## infC (Translation initiation factor IF-3), Rhizobium favelukesii [W6R4X5]

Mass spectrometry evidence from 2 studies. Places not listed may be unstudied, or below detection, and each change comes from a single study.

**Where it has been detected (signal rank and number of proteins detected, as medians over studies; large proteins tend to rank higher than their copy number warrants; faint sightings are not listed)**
* cultured cells: #210 of 3300 (1 study)

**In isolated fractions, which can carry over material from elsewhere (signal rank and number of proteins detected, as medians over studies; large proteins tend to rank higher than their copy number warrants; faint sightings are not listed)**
* cultured cells, cytosol: #270 of 1800 (1 study)
* cultured cells, membranes: #790 of 2800 (1 study)